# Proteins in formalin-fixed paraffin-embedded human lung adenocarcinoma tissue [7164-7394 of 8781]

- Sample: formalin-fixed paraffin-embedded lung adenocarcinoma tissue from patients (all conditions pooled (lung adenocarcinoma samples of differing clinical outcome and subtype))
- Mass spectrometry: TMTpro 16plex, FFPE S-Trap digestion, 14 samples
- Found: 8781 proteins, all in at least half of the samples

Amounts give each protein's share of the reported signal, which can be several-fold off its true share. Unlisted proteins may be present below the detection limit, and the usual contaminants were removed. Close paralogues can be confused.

- GASK1B – Golgi-associated kinase 1B: 4.8 ppm
- SYNGR3 – Synaptogyrin-3: 4.8 ppm
- PPP3CB – Serine/threonine-protein phosphatase 2B catalytic subunit beta isoform: 4.8 ppm
- DHX33 – ATP-dependent RNA helicase DHX33: 4.8 ppm, detected in 11 of 14
- RAB3C – Ras-related protein Rab-3C: 4.8 ppm
- GOLGB1 – Golgin subfamily B member 1: 4.8 ppm, detected in 11 of 14
- FASTKD1 – FAST kinase domain-containing protein 1, mitochondrial: 4.8 ppm
- MT-ND2 – NADH-ubiquinone oxidoreductase chain 2: 4.8 ppm
- SERPINB2 – Plasminogen activator inhibitor 2: 4.8 ppm
- MAP3K11 – Mitogen-activated protein kinase kinase kinase 11: 4.8 ppm
- ST7 – Suppressor of tumorigenicity 7 protein: 4.8 ppm
- FMN1 – Formin-1: 4.8 ppm
- TXNRD3 – Thioredoxin reductase 3: 4.8 ppm
- BCL2L15 – Bcl-2-like protein 15: 4.8 ppm
- FOXRED2 – FAD-dependent oxidoreductase domain-containing protein 2: 4.8 ppm, detected in 11 of 14
- TMCC3 – Transmembrane and coiled-coil domain protein 3: 4.7 ppm
- SOS2 – Son of sevenless homolog 2: 4.7 ppm
- ICE1 – Little elongation complex subunit 1: 4.7 ppm
- TAOK2 – Serine/threonine-protein kinase TAO2: 4.7 ppm
- TLCD1 – TLC domain-containing protein 1: 4.7 ppm
- ATP2B3 – Plasma membrane calcium-transporting ATPase 3: 4.7 ppm
- BACH1 – Transcription regulator protein BACH1: 4.7 ppm, detected in 10 of 14
- ADD3 – Gamma-adducin: 4.7 ppm, detected in 7 of 14
- COX16 – Cytochrome c oxidase assembly protein COX16 homolog, mitochondrial: 4.7 ppm
- FGD3 – FYVE, RhoGEF and PH domain-containing protein 3: 4.7 ppm
- ZFAND2B – AN1-type zinc finger protein 2B: 4.7 ppm, detected in 11 of 14
- SNAP91 – Clathrin coat assembly protein AP180: 4.7 ppm
- LYN – Tyrosine-protein kinase Lyn: 4.7 ppm
- CKS1B – Cyclin-dependent kinases regulatory subunit 1: 4.7 ppm
- RIPOR2 – Rho family-interacting cell polarization regulator 2: 4.7 ppm
- TMEM167B – Protein kish-B: 4.7 ppm, detected in 7 of 14
- SMIM1 – Small integral membrane protein 1: 4.7 ppm
- CDKN2AIPNL – CDKN2AIP N-terminal-like protein: 4.7 ppm
- DYNLT3 – Dynein light chain Tctex-type 3: 4.7 ppm, detected in 7 of 14
- TMEM87B – Transmembrane protein 87B: 4.7 ppm
- SLC25A35 – Solute carrier family 25 member 35: 4.7 ppm
- RAC3 – Ras-related C3 botulinum toxin substrate 3: 4.7 ppm
- PHF10 – PHD finger protein 10: 4.7 ppm
- DPH6 – Diphthine--ammonia ligase: 4.7 ppm
- FNDC1 – Fibronectin type III domain-containing protein 1: 4.7 ppm, detected in 7 of 14
- MRM2 – rRNA methyltransferase 2, mitochondrial: 4.7 ppm, detected in 10 of 14
- DUSP14 – Dual specificity protein phosphatase 14: 4.7 ppm
- DMAC2 – Distal membrane-arm assembly complex protein 2: 4.7 ppm
- KIF22 – Kinesin-like protein KIF22: 4.7 ppm
- MUC16 – Mucin-16: 4.7 ppm
- GTPBP2 – GTP-binding protein 2: 4.7 ppm
- KIAA1191 – Putative monooxygenase p33MONOX: 4.7 ppm
- IFT122 – Intraflagellar transport protein 122 homolog: 4.7 ppm
- HCFC1 – Host cell factor 1: 4.7 ppm
- NCOA1 – Nuclear receptor coactivator 1: 4.7 ppm, detected in 10 of 14
- GSTCD – Glutathione S-transferase C-terminal domain-containing protein: 4.7 ppm
- POTEJ – POTE ankyrin domain family member J: 4.7 ppm
- KAT6A – Histone acetyltransferase KAT6A: 4.7 ppm, detected in 11 of 14
- GATAD1 – GATA zinc finger domain-containing protein 1: 4.7 ppm, detected in 7 of 14
- ETNK1 – Ethanolamine kinase 1: 4.7 ppm
- PLIN4 – Perilipin-4: 4.7 ppm, detected in 7 of 14
- PABPC1L – Polyadenylate-binding protein 1-like: 4.7 ppm, detected in 10 of 14
- CPTP – Ceramide-1-phosphate transfer protein: 4.6 ppm
- MAP7D2 – MAP7 domain-containing protein 2: 4.6 ppm
- FGD6 – FYVE, RhoGEF and PH domain-containing protein 6: 4.6 ppm
- CLN6 – Ceroid-lipofuscinosis neuronal protein 6: 4.6 ppm
- LMBRD1 – Lysosomal cobalamin transport escort protein LMBD1: 4.6 ppm
- CHTF18 – Chromosome transmission fidelity protein 18 homolog: 4.6 ppm
- KXD1 – KxDL motif-containing protein 1: 4.6 ppm
- ATG12 – Ubiquitin-like protein ATG12: 4.6 ppm
- CD101 – Immunoglobulin superfamily member 2: 4.6 ppm, detected in 11 of 14
- KLK11 – Kallikrein-11: 4.6 ppm
- DST – Dystonin: 4.6 ppm
- CTNND2 – Catenin delta-2: 4.6 ppm, detected in 10 of 14
- GIMAP6 – GTPase IMAP family member 6: 4.6 ppm
- JAM2 – Junctional adhesion molecule B: 4.6 ppm, detected in 10 of 14
- TMEM132A – Transmembrane protein 132A: 4.6 ppm
- KANSL1 – KAT8 regulatory NSL complex subunit 1: 4.6 ppm
- AP1B1 – AP-1 complex subunit beta-1: 4.6 ppm
- TTL – Tubulin--tyrosine ligase: 4.6 ppm
- IRF5 – Interferon regulatory factor 5: 4.6 ppm
- GAB2 – GRB2-associated-binding protein 2: 4.6 ppm, detected in 10 of 14
- MAGEA4 – Melanoma-associated antigen 4: 4.6 ppm
- H3C1 – Histone H3.1: 4.6 ppm, detected in 7 of 14
- PRKCG – Protein kinase C gamma type: 4.6 ppm
- ACSM3 – Acyl-coenzyme A synthetase ACSM3, mitochondrial: 4.6 ppm
- FCHSD2 – F-BAR and double SH3 domains protein 2: 4.6 ppm, detected in 10 of 14
- ATP2B2 – Plasma membrane calcium-transporting ATPase 2: 4.6 ppm
- ZDHHC17 – Palmitoyltransferase ZDHHC17: 4.6 ppm
- MLX – Max-like protein X: 4.6 ppm
- PRKCE – Protein kinase C epsilon type: 4.6 ppm
- DSTYK – Dual serine/threonine and tyrosine protein kinase: 4.6 ppm, detected in 11 of 14
- DVL3 – Segment polarity protein dishevelled homolog DVL-3: 4.6 ppm
- SCAP – Sterol regulatory element-binding protein cleavage-activating protein: 4.6 ppm, detected in 11 of 14
- DTD2 – D-aminoacyl-tRNA deacylase 2: 4.6 ppm
- MAST3 – Microtubule-associated serine/threonine-protein kinase 3: 4.6 ppm
- MANBAL – Protein MANBAL: 4.5 ppm
- KYAT1 – Kynurenine--oxoglutarate transaminase 1: 4.5 ppm
- HRAS – GTPase HRas: 4.5 ppm
- WDR24 – GATOR2 complex protein WDR24: 4.5 ppm
- KPTN – KICSTOR complex protein kaptin: 4.5 ppm, detected in 11 of 14
- PDZD8 – PDZ domain-containing protein 8: 4.5 ppm
- OGDHL – 2-oxoglutarate dehydrogenase-like, mitochondrial: 4.5 ppm
- PARP2 – Poly [ADP-ribose] polymerase 2: 4.5 ppm
- SNX25 – Sorting nexin-25: 4.5 ppm
- ITIH6 – Inter-alpha-trypsin inhibitor heavy chain H6: 4.5 ppm
- C6orf132 – Uncharacterized protein C6orf132: 4.5 ppm
- NGRN – Neugrin: 4.5 ppm
- TMEM30B – Cell cycle control protein 50B: 4.5 ppm
- HEXD – Hexosaminidase D: 4.5 ppm, detected in 10 of 14
- KCTD14 – BTB/POZ domain-containing protein KCTD14: 4.5 ppm
- SRGAP1 – SLIT-ROBO Rho GTPase-activating protein 1: 4.5 ppm
- FAM83E – Protein FAM83E: 4.5 ppm
- KIF2C – Kinesin-like protein KIF2C: 4.5 ppm
- C1orf226 – Uncharacterized protein C1orf226: 4.5 ppm, detected in 11 of 14
- SH3KBP1 – SH3 domain-containing kinase-binding protein 1: 4.5 ppm, detected in 10 of 14
- FERRY3 – Ferry endosomal RAB5 effector complex subunit 3: 4.5 ppm
- TSPAN11 – Tetraspanin-11: 4.5 ppm, detected in 7 of 14
- NKTR – NK-tumor recognition protein: 4.5 ppm, detected in 10 of 14
- SLC49A4 – Solute carrier family 49 member 4: 4.5 ppm
- SP2 – Transcription factor Sp2: 4.5 ppm
- SAA1 – Serum amyloid A-1 protein: 4.5 ppm
- ARHGAP44 – Rho GTPase-activating protein 44: 4.5 ppm
- ALAS1 – 5-aminolevulinate synthase, non-specific, mitochondrial: 4.5 ppm
- PTP4A2 – Protein tyrosine phosphatase type IVA 2: 4.5 ppm
- UBE2A – Ubiquitin-conjugating enzyme E2 A: 4.4 ppm
- GFRA3 – GDNF family receptor alpha-3: 4.4 ppm, detected in 7 of 14
- PIGA – Phosphatidylinositol N-acetylglucosaminyltransferase subunit A: 4.4 ppm
- UBQLN1 – Ubiquilin-1: 4.4 ppm
- TFPI2 – Tissue factor pathway inhibitor 2: 4.4 ppm, detected in 11 of 14
- TM7SF3 – Transmembrane 7 superfamily member 3: 4.4 ppm, detected in 7 of 14
- PYROXD1 – Pyridine nucleotide-disulfide oxidoreductase domain-containing protein 1: 4.4 ppm
- ZCCHC12 – Zinc finger CCHC domain-containing protein 12: 4.4 ppm, detected in 7 of 14
- TYROBP – TYRO protein tyrosine kinase-binding protein: 4.4 ppm, detected in 11 of 14
- SIGLEC5 – Sialic acid-binding Ig-like lectin 5: 4.4 ppm
- FA2H – Fatty acid 2-hydroxylase: 4.4 ppm, detected in 11 of 14
- ZNF280C – Zinc finger protein 280C: 4.4 ppm
- DDR2 – Discoidin domain-containing receptor 2: 4.4 ppm, detected in 10 of 14
- LTB4R – Leukotriene B4 receptor 1: 4.4 ppm, detected in 7 of 14
- NFAT5 – Nuclear factor of activated T-cells 5: 4.4 ppm
- HCN2 – Potassium/sodium hyperpolarization-activated cyclic nucleotide-gated channel 2: 4.4 ppm, detected in 10 of 14
- HPS3 – BLOC-2 complex member HPS3: 4.4 ppm
- IFITM2 – Interferon-induced transmembrane protein 2: 4.4 ppm
- OSCP1 – Protein OSCP1: 4.4 ppm
- CSNK1G1 – Casein kinase I isoform gamma-1: 4.4 ppm
- GREM1 – Gremlin-1: 4.4 ppm
- ASB9 – Ankyrin repeat and SOCS box protein 9: 4.4 ppm
- PIP4P2 – Type 2 phosphatidylinositol 4,5-bisphosphate 4-phosphatase: 4.4 ppm
- ZAP70 – Tyrosine-protein kinase ZAP-70: 4.4 ppm
- AFAP1 – Actin filament-associated protein 1: 4.4 ppm, detected in 10 of 14
- GEMIN8 – Gem-associated protein 8: 4.4 ppm, detected in 11 of 14
- ZNF217 – Zinc finger protein 217: 4.4 ppm, detected in 11 of 14
- FBXW8 – F-box/WD repeat-containing protein 8: 4.4 ppm, detected in 10 of 14
- PIAS4 – E3 SUMO-protein ligase PIAS4: 4.3 ppm
- CD34 – Hematopoietic progenitor cell antigen CD34: 4.3 ppm
- NSMCE2 – E3 SUMO-protein ligase NSE2: 4.3 ppm, detected in 10 of 14
- CLEC12A – C-type lectin domain family 12 member A: 4.3 ppm, detected in 10 of 14
- SIGLEC9 – Sialic acid-binding Ig-like lectin 9: 4.3 ppm, detected in 10 of 14
- MATN3 – Matrilin-3: 4.3 ppm
- SULF1 – Extracellular sulfatase Sulf-1: 4.3 ppm, detected in 11 of 14
- ACVR1 – Activin receptor type-1: 4.3 ppm
- SLC20A2 – Sodium-dependent phosphate transporter 2: 4.3 ppm
- MRAS – Ras-related protein M-Ras: 4.3 ppm
- MYO1B – Unconventional myosin-Ib: 4.3 ppm, detected in 11 of 14
- ENTPD2 – Ectonucleoside triphosphate diphosphohydrolase 2: 4.3 ppm
- ARHGAP8 – Rho GTPase-activating protein 8: 4.3 ppm
- ATP5F1C – ATP synthase F(1) complex subunit gamma, mitochondrial: 4.3 ppm
- TP53 – Cellular tumor antigen p53: 4.3 ppm
- ANGEL2 – Protein angel homolog 2: 4.3 ppm
- ILRUN – Protein ILRUN: 4.3 ppm, detected in 11 of 14
- TRIP10 – Cdc42-interacting protein 4: 4.3 ppm, detected in 11 of 14
- GEMIN6 – Gem-associated protein 6: 4.3 ppm
- JCAD – Junctional cadherin 5-associated protein: 4.3 ppm
- ABI3BP – Target of Nesh-SH3: 4.3 ppm, detected in 11 of 14
- ITGA8 – Integrin alpha-8: 4.3 ppm, detected in 10 of 14
- RAPGEF1 – Rap guanine nucleotide exchange factor 1: 4.3 ppm
- IBTK – Inhibitor of Bruton tyrosine kinase: 4.3 ppm
- UBE2G2 – Ubiquitin-conjugating enzyme E2 G2: 4.3 ppm, detected in 11 of 14
- NSMCE4A – Non-structural maintenance of chromosomes element 4 homolog A: 4.3 ppm, detected in 11 of 14
- BLTP3B – Bridge-like lipid transfer protein family member 3B: 4.3 ppm, detected in 11 of 14
- DNASE1L1 – Deoxyribonuclease-1-like 1: 4.3 ppm, detected in 7 of 14
- LMF1 – Lipase maturation factor 1: 4.3 ppm
- UVRAG – UV radiation resistance-associated gene protein: 4.3 ppm
- CD58 – Lymphocyte function-associated antigen 3: 4.3 ppm, detected in 7 of 14
- SELENON – Selenoprotein N: 4.3 ppm
- STC2 – Stanniocalcin-2: 4.3 ppm
- KCTD1 – BTB/POZ domain-containing protein KCTD1: 4.3 ppm, detected in 11 of 14
- MTSS2 – Protein MTSS 2: 4.2 ppm
- PPP1R12B – Protein phosphatase 1 regulatory subunit 12B: 4.2 ppm, detected in 10 of 14
- CABLES1 – CDK5 and ABL1 enzyme substrate 1: 4.2 ppm
- LIG4 – DNA ligase 4: 4.2 ppm, detected in 10 of 14
- PIK3CG – Phosphatidylinositol 4,5-bisphosphate 3-kinase catalytic subunit gamma isoform: 4.2 ppm, detected in 10 of 14
- TGFB2 – Transforming growth factor beta-2 proprotein: 4.2 ppm
- SH3BGRL2 – SH3 domain-binding glutamic acid-rich-like protein 2: 4.2 ppm
- TNRC6B – Trinucleotide repeat-containing gene 6B protein: 4.2 ppm
- STK32C – Serine/threonine-protein kinase 32C: 4.2 ppm, detected in 10 of 14
- TTC28 – Tetratricopeptide repeat protein 28: 4.2 ppm, detected in 11 of 14
- COX14 – Cytochrome c oxidase assembly protein COX14: 4.2 ppm
- RNF126 – E3 ubiquitin-protein ligase RNF126: 4.2 ppm
- RHOBTB3 – Rho-related BTB domain-containing protein 3: 4.2 ppm
- C1orf174 – UPF0688 protein C1orf174: 4.2 ppm
- MSL3 – MSL complex subunit 3: 4.2 ppm
- UBL7 – Ubiquitin-like protein 7: 4.2 ppm
- HDAC4 – Histone deacetylase 4: 4.2 ppm
- CENPA – Histone H3-like centromeric protein A: 4.2 ppm
- LIPT2 – Octanoyl-[acyl-carrier-protein]:protein N-octanoyltransferase LIPT2, mitochondrial: 4.2 ppm
- APBA2 – Amyloid-beta A4 precursor protein-binding family A member 2: 4.2 ppm
- PTK6 – Protein-tyrosine kinase 6: 4.2 ppm
- METTL15 – 12S rRNA N(4)-cytidine methyltransferase METTL15: 4.2 ppm
- RPP25 – Ribonuclease P protein subunit p25: 4.2 ppm
- SYS1 – Protein SYS1 homolog: 4.2 ppm
- SLC1A2 – Excitatory amino acid transporter 2: 4.2 ppm
- CCL21 – C-C motif chemokine 21: 4.2 ppm, detected in 11 of 14
- ABL1 – Tyrosine-protein kinase ABL1: 4.2 ppm
- NRBF2 – Nuclear receptor-binding factor 2: 4.2 ppm
- ROBO1 – Roundabout homolog 1: 4.2 ppm
- RFXAP – Regulatory factor X-associated protein: 4.2 ppm
- NOVA1 – RNA-binding protein Nova-1: 4.1 ppm
- TMEM147 – BOS complex subunit TMEM147: 4.1 ppm
- XAGE1A – X antigen family member 1: 4.1 ppm
- EPB41L4B – Band 4.1-like protein 4B: 4.1 ppm, detected in 10 of 14
- SEC22A – Vesicle-trafficking protein SEC22a: 4.1 ppm
- CETN3 – Centrin-3: 4.1 ppm
- PNPLA2 – Patatin-like phospholipase domain-containing protein 2: 4.1 ppm
- LAGE3 – EKC/KEOPS complex subunit LAGE3: 4.1 ppm
- TLR3 – Toll-like receptor 3: 4.1 ppm
- MED25 – Mediator of RNA polymerase II transcription subunit 25: 4.1 ppm
- CLK1 – Dual specificity protein kinase CLK1: 4.1 ppm
- DHX58 – ATP-dependent RNA helicase DHX58: 4.1 ppm
- HNRNPCL1 – Heterogeneous nuclear ribonucleoprotein C-like 1: 4.1 ppm
- STAT3 – Signal transducer and activator of transcription 3: 4.1 ppm
- CES2 – Cocaine esterase: 4.1 ppm
- POLR2I – DNA-directed RNA polymerase II subunit RPB9: 4.1 ppm, detected in 7 of 14
- FAM111A – Serine protease FAM111A: 4.1 ppm
- MB21D2 – Nucleotidyltransferase MB21D2: 4.1 ppm
- CCNL1 – Cyclin-L1: 4.1 ppm